**Protein content of Arabidopsis thaliana seeds (1 to 262 of 1048)**

Whole seeds of the cress Arabidopsis thaliana were analysed by label-free proteomics. The study compared wild-type seeds with a lea48 lea42 double mutant, which lacks two late embryogenesis abundant (LEA) proteins found in seed mitochondria and plastids. LEA proteins build up late in seed maturation and are thought to protect cell structures during desiccation. The samples here are pooled across all conditions of the study.

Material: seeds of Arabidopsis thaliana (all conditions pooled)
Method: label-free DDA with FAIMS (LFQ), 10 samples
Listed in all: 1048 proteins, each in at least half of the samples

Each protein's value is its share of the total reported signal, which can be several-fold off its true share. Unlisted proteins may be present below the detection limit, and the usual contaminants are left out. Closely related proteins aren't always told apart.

CRC 12S seed storage protein CRC: 15%
AT2S3 2S seed storage protein 3: 9.7%
CRA1 12S seed storage protein CRA1: 9.5%
AT2S4 2S seed storage protein 4: 8.5%
CRB 12S seed storage protein CRB: 7.3%
AT2S1 2S seed storage protein 1: 5.7%
At5g44310 Late embryogenesis abundant protein (LEA) family protein: 4.1%
PAP85 Vicilin-like seed storage protein At3g22640: 2%
LEA29 Late embryogenesis abundant protein 29: 1.8%
SESA5 2S seed storage protein 5: 1.8%
ChlADR1 NADPH-dependent aldehyde reductase 1, chloroplastic: 1.6%
CRD 12S seed storage protein CRD: 1.4%
HSP90-7 Endoplasmin homolog: 1.3%
At2g28490 Vicilin-like seed storage protein At2g28490: 1.2%
EM6 Em-like protein GEA6: 1%
At1g14950 (thale cress) hypothetical protein: 1%
At1g07930 GTP binding Elongation factor Tu family protein: 1%
BGLU19 Beta-glucosidase 19: 0.76%
LTP2 Non-specific lipid-transfer protein 2: 0.74%
RAB18 Dehydrin Rab18: 0.67%
LEA46 Late embryogenesis abundant protein 46: 0.66%
PER1 1-Cys peroxiredoxin PER1: 0.56%
OBAP1A Oil body-associated protein 1A: 0.54%
GAPC2/GAPC1 Glyceraldehyde-3-phosphate dehydrogenase GAPC2, cytosolic: 0.51%
CYP18-3/CYP19-2 Peptidyl-prolyl cis-trans isomerase CYP18-3: 0.45%
At2g05580 not classified: 0.39%
At1g14940 Bet v I/Major latex protein domain-containing protein: 0.34%
At2g42560 Late embryogenesis abundant 25: 0.33%
OBAP2A Oil body-associated protein 2A: 0.32%
At3g05260 Glucose and ribitol dehydrogenase homolog 2: 0.31%
At4g25140 Oleosin 18.5 kDa: 0.29%
At5g35660 Uncharacterized protein At5g35660: 0.28%
At3g17520 Late embryogenesis abundant protein (LEA) family protein: 0.28%
APA2 Aspartic proteinase A2: 0.28%
OL2 Oleosin 20.3 kDa: 0.26%
ACT7 Actin-7: 0.26%
AT5G50700 hydroxysteroid dehydrogenase 1: 0.25%
AT3G44100.1 not classified: 0.24%
At5g40420 Oleosin 21.2 kDa: 0.23%
APA1 Aspartic proteinase A1: 0.23%
At1g14930 (thale cress) hypothetical protein: 0.22%
MSD2 Superoxide dismutase [Mn] 2, mitochondrial: 0.22%
NSP2 Thiohydroximate-O-sulfate sulfur/sulfate-lyase (nitrile-forming) NSP2: 0.22%
At4g21020 not classified: 0.2%
At5g01300 PEBP (Phosphatidylethanolamine-binding protein) family protein: 0.17%
EM1 Em-like protein GEA1: 0.17%
GLX1 Lactoylglutathione lyase GLX1: 0.16%
LEA Probable dehydrin LEA: 0.16%
At5g01670 At5g01670: 0.16%
RBG8 Glycine-rich RNA-binding protein 8: 0.15%
XTH25 Probable xyloglucan endotransglucosylase/hydrolase protein 25: 0.15%
ARF1 ADP-ribosylation factor 1: 0.15%
TRX3 Thioredoxin H3: 0.15%
JAL36 Jacalin-related lectin 36: 0.15%
At3g53040 Late embryogenesis abundant protein At3g53040: 0.14%
LEA18 Late embryogenesis abundant protein 18: 0.12%
At3g01570 Oleosin 5: 0.12%
CTIMC Triosephosphate isomerase, cytosolic: 0.12%
At1g07645 desiccation-induced 1VOC superfamily protein: 0.12%
ECP31 Late embryogenesis abundant protein 32: 0.12%
rbcL Ribulose bisphosphate carboxylase large chain: 0.12%
At1g04560 AWPM-19-like family protein: 0.12%
MLP31 MLP-like protein 31: 0.11%
At1g47980 Desiccation-like protein: 0.11%
PRXQ Peroxiredoxin Q, chloroplastic: 0.11%
At5g08670/At5g08690/At5g08680 ATP synthase subunit beta-1, mitochondrial: 0.11%
OEP162 Outer envelope pore protein 16-2, chloroplastic: 0.11%
PXG1 Peroxygenase 1: 0.1%
MOD1 Enoyl-[acyl-carrier-protein] reductase [NADH], chloroplastic: 0.099%
HSP17.7 17.7 kDa class II heat shock protein: 0.098%
GAPB Glyceraldehyde-3-phosphate dehydrogenase GAPB, chloroplastic: 0.098%
At2g34700 not classified: 0.097%
NUDT3 Nudix hydrolase 3: 0.096%
PRXIIE Peroxiredoxin-2E, chloroplastic: 0.095%
RBCS-1A Ribulose bisphosphate carboxylase small subunit 1A, chloroplastic: 0.095%
PDIL1-1 Protein disulfide isomerase-like 1-1: 0.095%
AT2S2 2S seed storage protein 2: 0.094%
LEA7 Late embryogenesis abundant protein 7: 0.091%
HSP70-4 Heat shock 70 kDa protein 4: 0.091%
HSP70-5 Heat shock 70 kDa protein 5: 0.088%
KAS1 3-oxoacyl-[acyl-carrier-protein] synthase I, chloroplastic: 0.087%
MS1 5-methyltetrahydropteroyltriglutamate--homocysteine methyltransferase 1: 0.084%
ENO2 Bifunctional enolase 2/transcriptional activator: 0.081%
FBA6 Fructose-bisphosphate aldolase 6, cytosolic: 0.079%
RAN1/RAN3/RAN2 GTP-binding nuclear protein Ran-1: 0.079%
UGP1 UTP--glucose-1-phosphate uridylyltransferase 1: 0.079%
AT3G58450 Universal Stress Protein, Germination-Related Universal Stress Protein: 0.077%
AT5G14030.4 not classified: 0.077%
PARP3 Protein ADP-ribosyltransferase PARP3: 0.075%
MDH1 Malate dehydrogenase 1, cytoplasmic: 0.072%
HSP17.4A 17.4 kDa class I heat shock protein: 0.07%
LOS1 Elongation factor 2: 0.07%
At3g15260 Probable protein phosphatase 2C 39: 0.07%
At5g02240 Uncharacterized protein At5g02240: 0.069%
PED1 3-ketoacyl-CoA thiolase 2, peroxisomal: 0.069%
At5g10160 3-hydroxyacyl-[acyl-carrier-protein] dehydratase: 0.069%
PAP6 Plastid-lipid-associated protein 6, chloroplastic: 0.068%
CAP1 Cyclase-associated protein 1: 0.068%
TCTP1 Translationally-controlled tumor protein 1: 0.066%
XYLA Xylose isomerase: 0.066%
FBA8 Fructose-bisphosphate aldolase 8, cytosolic: 0.065%
SAR1A/SAR1B Small COPII coat GTPase SAR1A: 0.064%
XERO1 Dehydrin Xero 1: 0.064%
At1g65090 Nucleolin: 0.063%
GLB1 Nitrogen regulatory protein P-II homolog: 0.061%
FDH1 Formate dehydrogenase, chloroplastic/mitochondrial: 0.061%
PRXIIB Peroxiredoxin-2B: 0.06%
APA3 Aspartic proteinase A3: 0.06%
CAT3 Catalase-3: 0.059%
CYP18-4 Peptidyl-prolyl cis-trans isomerase CYP18-4: 0.057%
TIL Temperature-induced lipocalin-1: 0.057%
atp1arabC subunit alpha of ATP synthase peripheral MF1 subcomplex: 0.056%
BIP2 Heat shock 70 kDa protein BIP2: 0.056%
RTNLB2 Reticulon-like protein B2: 0.055%
GPX6 Probable phospholipid hydroperoxide glutathione peroxidase 6, mitochondrial: 0.054%
NDK1 Nucleoside diphosphate kinase 1: 0.053%
At4g36700 Vicilin-like seed storage protein At4g36700: 0.053%
PDF1.1/PDF1.2C/PDF1.2A/… Defensin-like protein 13: 0.053%
HSP90-3/HSP90-4 Heat shock protein 90-3: 0.052%
At1g24360 3-oxoacyl-[acyl-carrier-protein] reductase, chloroplastic: 0.052%
ADH1 Alcohol dehydrogenase class-P: 0.052%
HVA22B HVA22-like protein b: 0.051%
SAHH1/SAHH2 Adenosylhomocysteinase 1: 0.051%
EIF4A1/TIF4A-3 Eukaryotic initiation factor 4A-1: 0.049%
At1g57720 Probable elongation factor 1-gamma 2: 0.049%
CYS4 Cysteine proteinase inhibitor 4: 0.049%
bVPE Vacuolar-processing enzyme beta-isozyme: 0.048%
AT4G36195 AT4G36195.2_neo1 carboxypeptidase & EC_3.4 hydrolase acting on peptide bond (peptidase): 0.047%
NADP-ME1 NADP-dependent malic enzyme 1: 0.047%
GAPA1 Glyceraldehyde-3-phosphate dehydrogenase GAPA1, chloroplastic: 0.047%
SSL9 Protein STRICTOSIDINE SYNTHASE-LIKE 9: 0.046%
VTE1 Tocopherol cyclase, chloroplastic: 0.046%
GRF5 14-3-3-like protein GF14 upsilon: 0.045%
At1g53240 Malate dehydrogenase 1, mitochondrial: 0.044%
ACO1 Aconitate hydratase 1: 0.044%
GLO1/GLO2 Glycolate oxidase 1: 0.043%
MLS Malate synthase: 0.043%
TPP2 Tripeptidyl-peptidase 2: 0.042%
GRF10 14-3-3-like protein GF14 epsilon: 0.042%
At5g07030 Peptidase A1 domain-containing protein: 0.042%
PSBS Photosystem II 22 kDa protein, chloroplastic: 0.042%
PGK3 Phosphoglycerate kinase 3, cytosolic: 0.041%
At4g31830 (thale cress) hypothetical protein: 0.041%
GSTF2 Glutathione S-transferase F2: 0.041%
GSTU19 Glutathione S-transferase U19: 0.04%
ELF5A-3 Eukaryotic translation initiation factor 5A-3: 0.04%
FER2 Ferritin-2, chloroplastic: 0.039%
AT1G20225.1 not classified: 0.038%
XERO2 Dehydrin Xero 2: 0.038%
ECP63 Late embryogenesis abundant protein ECP63: 0.038%
LTI65 Low-temperature-induced 65 kDa protein: 0.037%
BAS1 2-Cys peroxiredoxin BAS1, chloroplastic: 0.036%
AIG2LA AIG2-like protein A: 0.036%
TSPO Translocator protein homolog: 0.036%, found in 9 of 10
GLN1-5 Glutamine synthetase cytosolic isozyme 1-5: 0.035%
TWN2 Valine--tRNA ligase, mitochondrial 1: 0.035%, found in 6 of 10
PAE7 Pectin acetylesterase 7: 0.035%
OBAP2C Oil body-associated protein 2C: 0.034%
AT3G10020 HYPOXIA RESPONSE UNKNOWN PROTEIN 26: 0.034%
DHAR1 Glutathione S-transferase DHAR1, mitochondrial: 0.034%
GSTU20 Glutathione S-transferase U20: 0.033%
RGP2 UDP-arabinopyranose mutase 2: 0.033%
CDC48A Cell division control protein 48 homolog A: 0.032%
PGD2 6-phosphogluconate dehydrogenase, decarboxylating 2: 0.032%
AT3G53990.1 Universal stress protein: 0.031%
AAC1 ADP,ATP carrier protein 1, mitochondrial: 0.031%
RABD2B/RABD2C Ras-related protein RABD2b: 0.031%
PRXIIF Peroxiredoxin-2F, mitochondrial: 0.031%
M10 Late embryogenesis abundant protein M10: 0.031%
At2g33590 CCR(Cinnamoyl coA:NADP oxidoreductase)-like 1: 0.03%
RBG7 Glycine-rich RNA-binding protein 7: 0.03%
PGK1 Phosphoglycerate kinase 1, chloroplastic: 0.03%
FIP1 GEM-like protein 1: 0.03%
TKL-2 Transketolase-2, chloroplastic: 0.03%
AT5G13420.1 transaldolase: 0.029%
FBA3 Fructose-bisphosphate aldolase 3, chloroplastic: 0.029%
AT1G16850.1: 0.029%
CSP4 Cold shock domain-containing protein 4: 0.028%
PDIL2-1 Protein disulfide-isomerase like 2-1: 0.028%
GRXC1 Glutaredoxin-C1: 0.028%, found in 9 of 10
RABH1B/RABH1E/RABH1D/… Ras-related protein RABH1b: 0.028%
At5g19510 Elongation factor 1-beta 2: 0.028%
At2g21870 Probable ATP synthase 24 kDa subunit, mitochondrial: 0.027%
TKL-1 Transketolase-1, chloroplastic: 0.027%
At4g27450 HYPOXIA RESPONSE UNKNOWN PROTEIN 54: 0.026%
ELF5A-2 Eukaryotic translation initiation factor 5A-2: 0.026%
M17 Late embryogenesis abundant protein M17: 0.026%
At1g70730 Probable phosphoglucomutase, cytoplasmic 2: 0.025%
At3g53560 Uncharacterized protein: 0.025%, found in 7 of 10
At4g12130 Putative transferase At4g12130, mitochondrial: 0.025%
CYTC-1 Cytochrome c-1: 0.025%
RPS27AC/RPS27AB/RPS27AA Ubiquitin-ribosomal protein eS31x fusion protein: 0.025%
GDH1 Glutamate dehydrogenase 1: 0.025%
AAE3 Oxalate--CoA ligase: 0.025%
SUS3 Sucrose synthase 3: 0.025%
HSP70-10 Heat shock 70 kDa protein 10, mitochondrial: 0.025%
ADK1 Adenosine kinase 1: 0.025%
ACCT2 Acetyl-CoA acetyltransferase 2: 0.025%
BGAL3 Beta-galactosidase 3: 0.025%
EBP1 ERBB-3 BINDING PROTEIN 1: 0.025%
atpA ATP synthase subunit alpha, chloroplastic: 0.025%
OASA1 Cysteine synthase 1: 0.024%
At3g54400 Pepsin-type protease: 0.024%
FLR1 Leucine-rich repeat protein FLOR 1: 0.024%
ALDH7B4 Aldehyde dehydrogenase family 7 member B4: 0.024%
SCPL19 Serine carboxypeptidase-like 19: 0.024%
PDIL1-2 Protein disulfide isomerase-like 1-2: 0.024%
CAT2 Catalase-2: 0.024%
TSN1 Ribonuclease TUDOR 1: 0.024%
At5g07830 Heparanase-like protein 1: 0.024%
RTNLB1 Reticulon-like protein B1: 0.024%
HSP70-8 Heat shock 70 kDa protein 8: 0.023%
GRF8 14-3-3-like protein G-BOX factor 14 kappa: 0.023%
PYD1 Dihydropyrimidine dehydrogenase (NADP(+)), chloroplastic: 0.023%
BTF3 Basic transcription factor 3: 0.023%
At3g12390 Nascent polypeptide-associated complex subunit alpha-like protein 1: 0.023%
TGG1 Myrosinase 1: 0.023%
TIP3-2/TIP3-1 Probable aquaporin TIP3-2: 0.023%
At1g66430 Probable fructokinase-6, chloroplastic: 0.022%
CLPC1/CLPC2 Chaperone protein ClpC1, chloroplastic: 0.022%
FLA8 Fasciclin-like arabinogalactan protein 8: 0.022%
HSP90-1 Heat shock protein 90-1: 0.022%
BXL4 Beta-D-xylosidase 4: 0.022%
PXG2 Peroxygenase 2: 0.022%
BPA1 Binding partner of ACD11 1: 0.022%
RABC1 Ras-related protein RABC1: 0.022%
At1g30230/At2g18110 Elongation factor 1-delta 1: 0.021%
RABB1C Ras-related protein RABB1c: 0.021%, found in 9 of 10
LPD2 Dihydrolipoyl dehydrogenase 2, chloroplastic: 0.021%
AT5G19770.1 tubulin alpha-3: 0.021%
At1g27990 AT1G27990 protein: 0.021%
RABG3F/RABG3C Ras-related protein RABG3f: 0.021%
ENO1 Enolase 1, chloroplastic: 0.021%
CYP20-3 Peptidyl-prolyl cis-trans isomerase CYP20-3, chloroplastic: 0.021%
CRT1 Calreticulin-1: 0.021%
RPN7 26S proteasome non-ATPase regulatory subunit 6 homolog: 0.021%
CPN20 20 kDa chaperonin, chloroplastic: 0.021%
UXS3/UXS5/UXS6 UDP-glucuronic acid decarboxylase 3: 0.021%
CYP20-1 Peptidyl-prolyl cis-trans isomerase CYP20-1: 0.02%
At4g25580 CAP160 protein: 0.02%
CYP19-1 Peptidyl-prolyl cis-trans isomerase CYP19-1: 0.02%, found in 9 of 10
HSP26.5 26.5 kDa heat shock protein, mitochondrial: 0.02%
MBF1B Multiprotein-bridging factor 1b: 0.02%
At5g13980 Probable alpha-mannosidase At5g13980: 0.02%
SCPL49 Serine carboxypeptidase-like 49: 0.02%
CBSX3 CBS domain-containing protein CBSX3, mitochondrial: 0.02%
LAP1 Leucine aminopeptidase 1: 0.02%
PGDH1 D-3-phosphoglycerate dehydrogenase 1, chloroplastic: 0.02%
AT4G12290.2_neo1copper-containingamineox: 0.019%
CICDH Cytosolic isocitrate dehydrogenase [NADP]: 0.019%
P23-1 Co-chaperone protein p23-1: 0.019%
CNX1 Calnexin homolog 1: 0.019%
ADH2 Alcohol dehydrogenase class-3: 0.019%
At2g34250 AT2G34250 protein: 0.019%
FSD1 Superoxide dismutase [Fe] 1, chloroplastic: 0.019%
atpB ATP synthase subunit beta, chloroplastic: 0.019%
CLPB1 Chaperone protein ClpB1: 0.019%
RPN6 26S proteasome non-ATPase regulatory subunit 11 homolog: 0.019%
NIT1 Nitrilase 1: 0.019%
SHM4 Serine hydroxymethyltransferase 4: 0.019%
ASP5 Aspartate aminotransferase, chloroplastic: 0.018%
At2g18540 Vicilin-like seed storage protein At2g18540: 0.018%

The list is dominated by the 12S cruciferins (CRA1, CRB, CRC, CRD) and the 2S albumins, the two main storage protein families of crucifer seeds. Desiccation-related proteins such as LEA29, the Em-like proteins EM1 and EM6, and the dehydrin RAB18 are prominent, alongside oleosins and oil body-associated proteins that coat the seed's lipid droplets. Values are each protein's share of the total measured protein signal, not absolute amounts. Because several genotypes are pooled, this reflects seeds in general and not one line.